## Mus musculus Gabpb2 (GA-binding protein subunit beta-2) [P81069]

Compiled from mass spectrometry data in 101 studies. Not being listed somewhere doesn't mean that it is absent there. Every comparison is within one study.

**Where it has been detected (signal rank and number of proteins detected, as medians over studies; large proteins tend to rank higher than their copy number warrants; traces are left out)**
  lymph node T cells  no. 2600 of 7000 (1 study)
  hematopoietic progenitor cells  no. 2900 of 6600 (1 study)
  activated splenocytes  no. 2600 of 5000 (1 study)
  bone marrow pro/pre-B cells  no. 2400 of 4200 (1 study)
  CD4+ T cells  no. 3200 of 7100 (7 studies, 2600 to 4600)
  marginal zone B cells  no. 2700 of 4900 (1 study)
  splenic marginal zone B cells  no. 2700 of 4900 (1 study)
  large intestine  no. 3400 of 7300 (1 study)
  naive CD4+ T cells  no. 2600 of 4200 (2 studies, 2500 to 2800)
  CD8+ T cells  no. 3400 of 6800 (10 studies, middle half 3100 to 3900)
  ML-1 cells  no. 3400 of 7100 (1 study)
  B cells  no. 3400 of 6800 (2 studies, 3400 to 3500)
  BMA3.1A7 cells  no. 3100 of 5500 (1 study)
  Th17 cells  no. 3300 of 6000 (1 study)
  Th2 cells  no. 3600 of 7200 (2 studies, 3100 to 4100)
  activated B cells  no. 3800 of 7800 (2 studies, 3500 to 4200)
  RAW264.7 cells  no. 3300 of 5500 (2 studies, 3000 to 3500)
  IMG microglial cells  no. 3900 of 7700 (2 studies, 3300 to 4500)
  intestinal crypts  no. 2800 of 4100 (1 study)
  NIH-3T3 cells  no. 3600 of 6800 (3 studies, 3600 to 4200)
  spleen B cells  no. 3500 of 5900 (2 studies, 2800 to 4100)
  cytotoxic T cells  no. 3700 of 6300 (2 studies, 3200 to 4200)
  T cells  no. 4000 of 7400 (1 study)
  glomeruli  no. 4600 of 9700 (1 study)
  embryonic stem cells  no. 3800 of 6400 (9 studies, middle half 3100 to 4700)
  spleen  no. 3900 of 6600 (5 studies, 3300 to 5300)
  immortalized bone marrow-derived macrophages  no. 3500 of 5400 (2 studies, 3100 to 3900)
  spermatocytes  no. 4000 of 7000 (1 study)
  testis  no. 4700 of 9600 (2 studies, 3100 to 6300)
  peritoneal macrophages  no. 4000 of 6800 (1 study)
  AML cells  no. 3700 of 5600 (1 study)
  microglia  no. 4100 of 7000 (3 studies, 3900 to 5800)
  mast cells  no. 4000 of 6600 (1 study)
  MutuDC cells  no. 4000 of 6400 (1 study)
  spinal cord macrophages  no. 4700 of 8400 (1 study)
  spermatogonia  no. 4400 of 7300 (1 study)
  BV-2 cells  no. 4300 of 7100 (2 studies, 3500 to 5100)
  embryonic fibroblasts  no. 4300 of 6800 (5 studies, 3200 to 5100)
  thymus  no. 4700 of 7900 (2 studies, 4600 to 4700)
  astrocytes  no. 4200 of 6100 (1 study)
  splenic red pulp macrophages  no. 4400 of 6400 (1 study)
  pluripotent stem cells  no. 4600 of 7000 (1 study)
  kidney glomerulus  no. 5200 of 8800 (1 study)
  blood progenitor cells  no. 5000 of 8300 (1 study)
  Hepa 1-6 cells  no. 4900 of 7800 (1 study)
  B16-F10 cells  no. 4900 of 7400 (1 study)
  pancreatic islets  no. 5300 of 8500 (2 studies, 5100 to 5500)
  pancreatic cancer cells  no. 4900 of 7100 (1 study)
  anterior presomitic mesoderm  no. 5100 of 7500 (1 study)
  bone marrow-derived macrophages  no. 5200 of 7800 (1 study)
  posterior presomitic mesoderm  no. 5100 of 7400 (1 study)
  somites  no. 5200 of 7500 (1 study)
  hepatoma cells  no. 5700 of 8600 (1 study)
  kidney  no. 5700 of 8700 (2 studies, 4100 to 7400)
  lung  no. 6100 of 9700 (1 study)

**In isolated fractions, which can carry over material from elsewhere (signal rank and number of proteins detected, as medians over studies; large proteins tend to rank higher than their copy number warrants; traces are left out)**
  bone marrow, cytoplasm  no. 2000 of 8000 (1 study)

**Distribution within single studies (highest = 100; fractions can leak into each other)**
  microglia 100, BV-2 cells 50, cultured microglia 17

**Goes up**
  96 h vs 0 h [mouse embryonic stem cell-derived gastruloids]: 1.5-fold (n=3)
  48 h vs 0 h [mouse embryonic stem cell-derived gastruloids]: 1.8-fold (n=3)
  Pam3CSK4 priming then transfected Kdo2-lipid A vs untreated [immortalized bone-marrow-derived macrophages from mice]: 1.7-fold (n=3)
  Pam3CSK4 priming then transfected lipid IVa vs untreated [immortalized bone-marrow-derived macrophages from mice]: 2-fold (n=3)
  LPS (24 h) vs untreated, in MARCKS knockout cells [immortalized mouse macrophages with CRISPR MARCKS knockout]: 6-fold (n=3)
  Pkp2 conditional knockout vs control [right ventricle of mice]: 1.6-fold (n=5)

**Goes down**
  activated vs naive [primary B cells from mouse lymph nodes]: 2.5-fold (n=3)
  LPS and IL-4 (24 h) vs naive [CD19+ B cells sorted from lymph nodes of adult C57BL/6 mice]: 1.8-fold (n=3)
  anti-CD40 (40 h) vs naive [B cells purified from lymph nodes of adult C57BL/6 mice]: 1.5-fold (n=3)
  anti-CD40 + IL-4 (40 h) vs naive [B cells purified from lymph nodes of adult C57BL/6 mice]: 2.6-fold (n=3)
  anti-IgM (40 h) vs naive [B cells purified from lymph nodes of adult C57BL/6 mice]: 2-fold (n=3)
  anti-IgM + anti-CD40 (40 h) vs naive [B cells purified from lymph nodes of adult C57BL/6 mice]: 2.2-fold (n=3); this study has 2 more such comparisons
  CD3/CD28 activation for 48 h vs non-stimulated, empty vector [primary CD4+ T cells from mice transduced with an empty vector]: 1.8-fold (n=4)
  CD3/CD28 stimulation for 48 h vs not stimulated, Foxk1 knockout [CD8+ T cells from wild-type mice]: 2.2-fold (n=4)
  CRM12 C. rodentium-attached cells (6 dpi) vs uninfected [EpCAM+ colonic epithelial cells sorted from distal colon of C57BL/6 mice]: 1.4-fold (n=3)
  IgE and IL-4 vs untreated [cultured primary mouse mast cells]: 1.7-fold (n=4)
  IgE and IL-33 vs untreated [cultured primary mouse mast cells]: 1.5-fold (n=4)
  IL-4 and IL-33 vs untreated [cultured primary mouse mast cells]: 1.8-fold (n=4)
  IgE, IL-4 and IL-33 vs untreated [cultured primary mouse mast cells]: 2.4-fold (n=4)
  osmotic stress (sucrose 450 mosm/L, 24 h) vs control medium, both Bpgm knockdown [mouse embryonic fibroblast (MEF) cells]: 2.6-fold (n=5)
  24 h 2D culture of primary hepatocytes vs whole liver [primary hepatocytes isolated from liver of adult male C57BL/6NTac mice and 2D-cultured vs liver of adult male C57BL/6NTac mice]: 2-fold (n=8)
  IFN-γ and LPS (24 h) vs untreated [mouse RAW264.7 macrophage cell line]: 5-fold (n=3, technical repeats)

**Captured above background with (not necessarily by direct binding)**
  HA-GABPA pull-down with GABPA present (DMSO) vs after dTAG-induced GABPA degradation [anti-HA pull-downs from mouse embryonic stem cells with degradable HA-tagged GABPA]: 480-fold (n=3)

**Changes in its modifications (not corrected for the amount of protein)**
  S218 phosphorylation (P81069): BCNU and auranofin (2 h) vs untreated, both stimulated with insulin [3T3-L1 adipocytes differentiated in culture from fibroblasts]: 2-fold lower (n=4)
  S218 phosphorylation (P81069): Ybx1 shRNA knockdown vs non-targeting shRNA [mouse Ba/F3 pro-B cells expressing JAK2 V617F]: 2.3-fold higher (n=4)
  S218 phosphorylation (P81069): quizartinib (24 h) vs untreated [mouse Ba/F3 cells expressing FLT3-ITD with the insertion in the juxtamembrane domain]: 2.2-fold higher (n=4)
  S218 phosphorylation (P81069): quizartinib (24 h) vs untreated [mouse Ba/F3 cells expressing FLT3-ITD with the insertion in the tyrosine kinase domain]: 2.7-fold higher (n=4)
  S218 phosphorylation (UID32028): 1 Gy X-rays vs unirradiated, 4 h after irradiation, in Xrcc5 (Ku80) knockout cells [Xrcc5 (Ku80) knockout mouse IB10 embryonic stem cells]: 2.7-fold lower (n=4)